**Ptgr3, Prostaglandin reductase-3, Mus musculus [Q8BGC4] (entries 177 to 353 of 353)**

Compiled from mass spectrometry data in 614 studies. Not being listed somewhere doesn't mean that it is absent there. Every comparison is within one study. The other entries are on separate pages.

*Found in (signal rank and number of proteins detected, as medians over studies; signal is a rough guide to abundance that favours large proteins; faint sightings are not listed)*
- forepaw | rank 2000 of 3500 (1 study)
- MutuDC cells | rank 2800 of 6400 (1 study)
- neuroblastoma tumor | rank 3100 of 8200 (2 studies, 2800 to 3500)
- mixed forebrain culture | rank 2000 of 3300 (1 study)
- cancer-associated fibroblasts | rank 2600 of 5500 (1 study)
- lung fibroblasts | rank 3000 of 7100 (1 study)
- iKras PDAC cells | rank 2500 of 5100 (1 study)
- γδT17 cells | rank 2800 of 6100 (1 study)
- cortical cultures | rank 2300 of 4200 (1 study)
- hippocampus | rank 2500 of 4800 (32 studies, middle half 2000 to 2900)
- CD8+ T cells | rank 2900 of 6700 (11 studies, middle half 2300 to 3200)
- KPK cells | rank 2200 of 3700 (1 study)
- striatum | rank 2900 of 6500 (5 studies, 880 to 3100)
- Th2 cells | rank 3000 of 7200 (2 studies, 2500 to 3600)
- forebrain excitatory neurons | rank 2500 of 4700 (1 study)
- B16-F10 cells | rank 3200 of 7400 (1 study)
- cortico-hippocampal neurons | rank 2300 of 3800 (1 study)
- pericytes | rank 2600 of 5000 (1 study)
- AML cells | rank 2800 of 5600 (1 study)
- calvaria | rank 2600 of 4600 (1 study)
- LM3 cells | rank 2900 of 5800 (1 study)
- induced regulatory T cells | rank 2400 of 3800 (1 study)
- sperm | rank 2700 of 4700 (2 studies, 2400 to 3000)
- T-cell blasts | rank 2500 of 4100 (1 study)
- osteoclasts | rank 2300 of 3400 (1 study)
- preMegE bone marrow progenitors | rank 2500 of 4200 (1 study)
- blood basophils | rank 2400 of 3700 (1 study)
- bEnd.3 cells | rank 2900 of 5300 (2 studies, 2800 to 3000)
- dentate gyrus granule cell layer | rank 2400 of 3700 (1 study)
- back skin | rank 2400 of 3600 (1 study)
- naive CD8+ T cells | rank 2800 of 4700 (2 studies, 2700 to 2900)
- spermatogonia | rank 3500 of 7300 (1 study)
- podocytes | rank 3000 of 5500 (2 studies, 1300 to 4700)
- retina | rank 2800 of 4800 (7 studies, 2100 to 4500)
- activated B cells | rank 3600 of 7800 (2 studies)
- cortical cultures (Mus musculus with Human alphaherpesvirus 1) | rank 2600 of 4100 (1 study)
- hippocampal CA pyramidal cell layer | rank 2500 of 3800 (1 study)
- hippocampal neurons | rank 3600 of 7300 (2 studies, 3300 to 3800)
- spinal cord macrophages | rank 3800 of 8400 (1 study)
- neural stem cells | rank 3400 of 6500 (2 studies, 1700 to 5100)
- Paneth cells (Mus musculus with Salmonella enterica) | rank 2900 of 4600 (1 study)
- pancreatic cancer cells | rank 3600 of 7100 (1 study)
- NIH-3T3 cells | rank 3000 of 4900 (5 studies, 1800 to 4100)
- B16 cells | rank 3300 of 5600 (1 study)
- embryonic stem cells | rank 3500 of 6300 (4 studies, 2300 to 3900)
- MEF cells | rank 3200 of 5100 (1 study)
- Th17 cells | rank 3000 of 4600 (2 studies, 2000 to 4100)
- Paneth cells | rank 3100 of 4600 (1 study)
- bone marrow inflammatory monocytes | rank 3800 of 6700 (1 study)
- pelvis | rank 3700 of 6100 (1 study)
- lymph node T cells | rank 3900 of 7000 (1 study)
- forearm bone | rank 3800 of 6400 (1 study)
- J774A.1 cells | rank 3700 of 5900 (1 study)
- cortical neurons | rank 3700 of 5800 (2 studies, 3500 to 3800)
- Neuro-2a cells | rank 3700 of 5500 (2 studies, 2400 to 5000)
- femur | rank 3900 of 6200 (1 study)
- ML-1 cells | rank 4200 of 7000 (1 study)
- BMA3.1A7 cells | rank 3800 of 5500 (1 study)
- E0771 cells | rank 4200 of 6000 (1 study)
- mammary xenograft tumor (Homo sapiens with Mus musculus) | rank 5000 of 8100 (1 study)
- hippocampal graft (Homo sapiens with Mus musculus) | rank 5100 of 7600 (1 study)
- blood progenitor cells | rank 5300 of 8300 (1 study)
- primary neurons | rank 6100 of 9200 (1 study)

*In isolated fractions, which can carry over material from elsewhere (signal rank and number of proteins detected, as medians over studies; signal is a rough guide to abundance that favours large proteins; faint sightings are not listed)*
- brown adipose tissue, mitochondria | rank 210 of 1100 (5 studies, 160 to 360)
- liver, mitochondria | rank 290 of 1500 (8 studies, middle half 240 to 330)
- heart, mitochondria | rank 290 of 1500 (4 studies, 240 to 480)
- liver, cytoplasm | rank 610 of 6600 (1 study)
- brain microvessels, microvascular fragments | rank 820 of 9100 (1 study)
- kidney tubular epithelial cells, mitochondria | rank 320 of 1400 (1 study)
- kidney, mitochondria | rank 370 of 1600 (1 study)
- bone marrow, membranes | rank 900 of 8500 (1 study)
- brown adipocytes, mitochondria | rank 560 of 3200 (1 study)
- heart left ventricle, soluble fraction | rank 700 of 3800 (1 study)
- liver, nuclear extract | rank 910 of 6500 (1 study)
- heart, membranes | rank 770 of 3800 (2 studies, 540 to 1000)
- embryonic fibroblasts, membranes | rank 880 of 3700 (1 study)
- iKras PDAC cells, RNA-bound proteins (OOPS interface) | rank 740 of 2600 (1 study)
- liver, extracellular matrix | rank 780 of 2800 (1 study)
- liver, membranes | rank 890 of 3500 (1 study)
- small intestinal epithelial cells, membranes | rank 1200 of 6400 (1 study)
- mesothelial cells, membranes | rank 1300 of 6000 (1 study)
- kidney, nuclear extract | rank 1500 of 7200 (1 study)
- gastrocnemius muscle, soluble fraction | rank 1200 of 4300 (1 study)
- brain, membranes | rank 1400 of 4600 (1 study)
- gonadal white adipocytes, culture medium | rank 1800 of 6900 (1 study)
- lung, nuclear extract | rank 2000 of 7400 (1 study)
- cerebral cortex, synaptosomes | rank 2300 of 8100 (1 study)
- cerebral cortex, synaptoneurosomes | rank 2400 of 8600 (1 study)
- hippocampus, synaptosomes | rank 2400 of 8100 (1 study)

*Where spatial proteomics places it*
- mitochondrion (UniProt gives peroxisome) | cortical neurons

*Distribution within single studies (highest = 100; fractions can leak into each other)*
- liver mitochondria 100, brown adipose tissue mitochondria 39, kidney mitochondria 38, heart mitochondria 30
- kidney 100, lung 43, spleen 13, thymus 9
- cultured microglia 100, microglia 27, BV-2 cells 8
- liver 100, kidney 95, brain 41
- kidney 100, heart 98, stomach 96, liver 92, down to bone marrow 28
- fractions of 4T1 cells: blebbisomes 100, 2800 g pellet 75, motile vesicles 50, large extracellular vesicles 30, down to small extracellular vesicles 10

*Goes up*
- Myc knockout vs control — splenic follicular B cells from mice, sorted and activated in culture with anti-IgM and IL-4 for 24 h — 2.1x (n=3)
- high-fat diet vs regular chow diet, 3 months — aorta of Ldlr-deficient mice — 5.3x (n=4)
- high-fat diet vs regular chow diet, 6 months — aorta of Ldlr-deficient mice — 5.2x (n=4)
- rapamycin vs no rapamycin, both with anti-IgM + anti-CD40 + IL-4 — primary B cells from mouse lymph nodes, activated in culture — 2.6x (n=3)
- MYCi361 vs untreated, both activated — primary B cells from mouse lymph nodes — 1.6x (n=3)
- quizartinib (24 h) vs untreated — mouse Ba/F3 cells expressing FLT3-ITD with the insertion in the juxtamembrane domain — 1.5x (n=4)
- 4 weeks vs 1 week of age — brain of C57BL/6J mice — 1.9x (n=9)
- day 3 vs day 0 of reprogramming, wild-type — mouse embryonic fibroblasts and early iPSC colonies during reprogramming with Yamanaka factors — 1.5x (n=3)
- Lonp1 siRNA knockdown (48 h) vs non-targeting siRNA — immortalized mouse embryonic fibroblasts — quantified only in LONP1 KD (n=3)
- Clpp knockout plus Lonp1 knockdown vs control — immortalized mouse embryonic fibroblasts — quantified only in CLPP KO + LONP1 KD (n=3)
- 4 weeks high-fat diet then 4 weeks chow vs 8 weeks regular chow — epididymal visceral white adipose tissue of mice — 4x (n=5)
- 50 nM rapamycin (40 h) vs DMSO in Ctu1 knockout cells — mouse EPP2 pancreatic cancer cells with doxycycline-induced Cas9 — 1.6x (n=5)
- COX10 knockout vs wild type — gastrocnemius muscle of adult male mice — 1.6x (n=3)
- 96 h vs 0 h — mouse embryonic stem cell-derived gastruloids — quantified only in 96 h (n=3)
- 120 h vs 0 h — mouse embryonic stem cell-derived gastruloids — quantified only in 120 h (n=3)
- medium from Atg7 knockout adipocytes vs medium from wild type adipocytes, both on high-fat diet — medium conditioned for 24 h by gonadal white adipose tissue adipocytes from high-fat-diet-fed mice — 1.6x (n=4)
- heterozygous Chchd10 mutant knock-in vs wild type — heart tissue of mice — 1.6x (n=4)
- 6-AN/Cys@ZIF-8 (24 h) vs untreated — mouse Hepa1-6 hepatoma cells — 1.7x (n=4)
- differentiated enterocyte-like state (Wnt inhibition with IWP-2) vs crypt-like state (Wnt stimulation with CHIR99021) — mini-gut organoids grown from mouse Lgr5+ intestinal stem cells in Matrigel — 1.8x (n=3)
- differentiated (Wnt inhibition, IWP-2) vs crypt-like (Wnt stimulation, CHIR99021) — mini-gut organoids grown in Matrigel from mouse Lgr5+ intestinal stem cells — 1.8x (n=3)
- 4 weeks vs 1 week of age — kidney of C57BL/6J mice — 2.2x (n=10)
- NPLC0393 vs no NPLC0393, both with CCl4 — liver of male C57BL/6 mice — 1.4x (n=3)
- bleomycin vs saline, in Vcan heterozygous mice — lung tissue of mice — 3.2x (n=3)
- APP NL-G-F knock-in vs wild type, 12 months old — CD11b-positive microglia isolated from cerebrum of mice — 2.1x (n=3)
- monocytic MDSC vs TAM — purified monocytic myeloid-derived suppressor cells differentiated ex vivo from bone marrow of C57BL/6 mice vs ex vivo differentiated bone marrow-derived myeloid cells of C57BL/6 mice cultured in B16F0-MCSF conditioned medium — 7.1x (n=3)
- hydrogen peroxide-induced senescence vs untreated — NIH 3T3 mouse fibroblasts — quantified only in H2O2 senescent (n=4)
- round spermatids vs late diplotene spermatocytes — sorted male germ cells from mouse testis — 3.2x (n=3)
- cold (5 °C) vs thermoneutral (30 °C), 3 weeks — subcutaneous white adipose tissue of male C57BL/6J mice — 2.7x (n=5)
- NHWD870 (4 mg/kg, 3 weeks) vs untreated — testis of six-week-old male C57 mice — 1.4x (n=3)
- 5% protein vs 20% protein diet, both high-carbohydrate, wild type — white adipose tissue of mice — 2.2x (n=4)

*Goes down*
- LPS + IL-4 stimulation vs naive — primary B cells from mouse lymph nodes, activated in culture — 2.4x (n=3)
- activated vs naive — primary B cells from mouse lymph nodes — 2x (n=3)
- LPS and IL-4 (24 h) vs naive — CD19+ B cells sorted from lymph nodes of adult C57BL/6 mice — 2.1x (n=3)
- anti-CD40 (40 h) vs naive — B cells purified from lymph nodes of adult C57BL/6 mice — 1.7x (n=3)
- anti-CD40 + IL-4 (40 h) vs naive — B cells purified from lymph nodes of adult C57BL/6 mice — 2.5x (n=3)
- anti-IgM (40 h) vs naive — B cells purified from lymph nodes of adult C57BL/6 mice — 3.5x (n=3)
- anti-IgM + anti-CD40 (40 h) vs naive — B cells purified from lymph nodes of adult C57BL/6 mice — 4.3x (n=3); this study has 2 more such comparisons
- CD3/CD28 stimulation for 48 h vs not stimulated, Foxk1 knockout — CD8+ T cells from wild-type mice — 2.2x (n=4)
- wild-type C. rodentium-attached cells (6 dpi) vs uninfected — EpCAM+ colonic epithelial cells sorted from distal colon of C57BL/6 mice — 1.6x (n=3)
- CRM12 C. rodentium-attached cells (6 dpi) vs uninfected — EpCAM+ colonic epithelial cells sorted from distal colon of C57BL/6 mice — 1.3x (n=3)
- Usp30 knockout vs wild type, IL-2 maintained — in vitro activated cytotoxic T lymphocytes from mouse, maintained in IL-2 — 2.3x (n=4)
- Usp30 knockout vs wild type, both restimulated with anti-CD3 for 4.5 h — in vitro activated cytotoxic T lymphocytes from mouse, maintained in IL-2 — 2.1x (n=4)
- Usp30 knockout vs wild type, both restimulated with anti-CD3 for 4.5 h plus cycloheximide — in vitro activated cytotoxic T lymphocytes from mouse, maintained in IL-2 — 2.3x (n=4)
- Bud23 knockout (Mck-Cre) vs Cre-negative littermate control — hearts of 26-day-old Bud23 fl/fl mice — 1.5x (n=3)
- day 4 neutrophils vs day 0 progenitors, control cells — neutrophils differentiated from mouse Hoxb8 cells for 4 days vs mouse Hoxb8 cell-derived progenitors, before differentiation — 1.5x (n=3)
- high-fat diet-induced obesity vs chow-fed control — inguinal white adipose tissue of adult male C57BL/6J mice — 2x (n=5)
- wild-type Citrobacter rodentium infection vs uninfected — intestinal epithelial cells isolated from the colon of mice — 1.4x (n=2)
- unilateral ureteral obstruction vs sham operation — kidney of adult mice — 7.8x (n=5)
- hepatocyte Tsc1 knockout vs wild type — livers of adult female mice after 24 h fasting — 1.3x (n=4)
- hepatocyte Tsc1 knockout with RagA GTP vs wild type — livers of adult female mice after 24 h fasting — 1.6x (n=4)
- IgE and IL-4 vs untreated — cultured primary mouse mast cells — 1.5x (n=4)
- Cln3Δex7/8 homozygous vs control, at 3 months of age — acutely isolated (CD11b MACS) microglia from mice — 1.7x (n=5)
- Cln3Δex7/8 homozygous vs control, at 12 months of age — acutely isolated (CD11b MACS) microglia from mice — 1.6x (n=4)
- postnatal day 10 vs day 5 — oocytes isolated from mouse ovaries — 3.2x (n=6)
- high-fat diet vs control diet — visceral white adipose tissue of adult male C57BL/6 mice — 1.7x (n=6)
- high-fat diet in low responders vs control diet — visceral white adipose tissue of adult male C57BL/6 mice — 1.6x (n=6)

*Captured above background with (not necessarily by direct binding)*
- Twinkle-K320E-APEX2 vs empty vector — APEX2 proximity-labelling streptavidin pull-downs from mouse C2C12 myoblasts — quantified only in K320E-APEX2 (n=3)
- BMAL1 pull-down vs IgG, nucleoplasmic fraction at ZT8 — pull-downs from nucleoplasmic fractions of livers of wild-type mice vs pull-downs from pooled nucleoplasmic and nucleolar fractions of livers of wild-type mice — 2x (n=4)
- TMEM192-3xHA anti-HA LysoIP vs untagged background, cells without human APOE — anti-HA lysosome immunoprecipitates from mouse Neuro-2a neuroblastoma cells — 24x (n=3)
- TMEM192-3xHA anti-HA LysoIP vs untagged background, cells expressing human APOE3 — anti-HA lysosome immunoprecipitates from mouse Neuro-2a neuroblastoma cells — 14x (n=3)
- TMEM192-3xHA anti-HA LysoIP vs untagged background, cells expressing human APOE4 — anti-HA lysosome immunoprecipitates from mouse Neuro-2a neuroblastoma cells — 60x (n=3)

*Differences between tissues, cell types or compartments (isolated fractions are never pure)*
- MoVes vs small EVs — extracellular vesicles from mouse 4T1 breast cancer cells — 5.3x higher (n=3)
- brain capillary fraction vs whole brain lysate — Mus musculus — 2.9x higher (n=4)
- isolated brain endothelial cells vs full brain tissue — Mus musculus — 2.2x higher (n=4)
- GFP-positive interneurons vs GFP-negative cells, both from sham mice — Mus musculus — 4.2x lower (n=6)
- heart vs skeletal muscle mitochondria, fed — Mus musculus mitochondria — 1.7x higher (n=5)
- kidney vs liver — Mus musculus mitochondria — 2.4x lower (n=5)
- kidney vs brain — Mus musculus — 2.3x higher (n=2)
- kidney vs liver, ZT4 — Mus musculus nuclear extract — 1.9x lower (n=3)
- left atrium vs left ventricle — heart tissue of mice — 1.6x lower (n=3)
- liver vs heart — Mus musculus mitochondria — 3.4x higher (n=5)
- liver vs brain — Mus musculus — 2.4x higher (n=2)
- lung vs kidney — Mus musculus — 2.7x lower (n=3)
- lung vs liver, ZT7 — Mus musculus nuclear extract — 2.1x lower (n=3)
- lung vs liver, ZT10 — Mus musculus nuclear extract — 4.9x lower (n=3)
- mesangial cells vs endothelial cells — Mus musculus — 1.8x higher (n=5)
- podocytes vs endothelial cells — Mus musculus — 1.9x higher (n=5)
- preCFU-E vs preMegE, both wild type — Mus musculus — 2.1x higher (n=3)
- right atrium vs right ventricle — heart tissue of mice — 1.7x lower (n=3)
- CD8+ vs CD4+ T-cell blast lysate — Mus musculus T-cell blasts — 3x lower (n=3)
- thymus vs spleen — Mus musculus — 1.7x lower (n=3)